== Intestinal metabolites in adult zebrafish with antimicrobial-depleted gut microbiota versus controls ==

Adult zebrafish were treated through their water with an antibacterial and antifungal cocktail (penicillin, streptomycin, kanamycin, ampicillin, amphotericin B) meant to deplete the gut microbiome. Controls were kept in autoclaved water. Whole intestines were profiled by HILIC LC-MS in negative ion mode.

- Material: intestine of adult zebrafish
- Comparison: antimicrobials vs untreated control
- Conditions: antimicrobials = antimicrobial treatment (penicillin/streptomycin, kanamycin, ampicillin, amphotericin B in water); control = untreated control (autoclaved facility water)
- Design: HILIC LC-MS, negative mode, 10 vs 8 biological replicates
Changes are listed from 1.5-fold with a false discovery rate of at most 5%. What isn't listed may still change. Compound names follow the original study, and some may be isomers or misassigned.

Of 134 compounds compared, 11 were higher and 5 lower in “antimicrobials” than in “control”.

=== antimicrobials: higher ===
- N-Formylmethionine: 28x, 10/10 agree, q=4e-09
- N-Acetylaspartic acid: 2.3x, 8/10 agree, q=0.04
- 2-Oxoglutaric acid: 1.9x, 10/10 agree, q=0.03
- Glutamic acid: 1.7x, 10/10 agree, q=0.0003
- GABA: 1.7x, 10/10 agree, q=0.0006
- Aminoisobutyric acid: 1.7x, 10/10 agree, q=0.0006
- N-Methylaspartic acid: 1.7x, 10/10 agree, q=0.0003
- 2-Aminoisobutyric acid: 1.7x, 10/10 agree, q=0.0006
- AMP: 1.7x, 10/10 agree, q=0.04
- Pyroglutamic acid: 1.6x, 9/10 agree, q=0.01
- Glutathione: 1.6x, 10/10 agree, q=0.0006

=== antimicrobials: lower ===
- Anserine: 13x, 10/10 agree, q=0.0003
- Methyl galactoside: 4.7x, 8/10 agree, q=0.02
- 3-Sulfinoalanine: 4.1x, 8/10 agree, q=0.03
- 2-Methylpropanal: 2.4x, 10/10 agree, q=0.01
- Uric acid: 1.5x, 9/10 agree, q=0.04

N-formylmethionine rises most strongly. Glutamate-related metabolites also increase, including 2-oxoglutarate, glutamate, GABA, pyroglutamate and glutathione, while anserine falls steeply. Whole intestine may carry luminal contents and resident microbes, so some differences could reflect the microbes themselves rather than host tissue.